Title: 8-HDoHE

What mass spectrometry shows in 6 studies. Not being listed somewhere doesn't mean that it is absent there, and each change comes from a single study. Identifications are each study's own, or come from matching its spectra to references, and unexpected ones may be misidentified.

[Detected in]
* blood plasma (Homo sapiens) — 1 study
* feces (Homo sapiens) — 1 study
* heart (Mus musculus) — 1 study
* lung (Mus musculus) — 1 study
* blood plasma (Mus musculus) — 1 study
* colon (Rattus norvegicus) — 1 study
* blood plasma (Rattus norvegicus) — 1 study

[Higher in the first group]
* low-dose TP-252 vs control diet [blood plasma of male F344 Pirc rats]: 1.8× (n=7)

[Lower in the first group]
* age 24 months vs birth [feces of infants and young children]: 4.4× (n=40)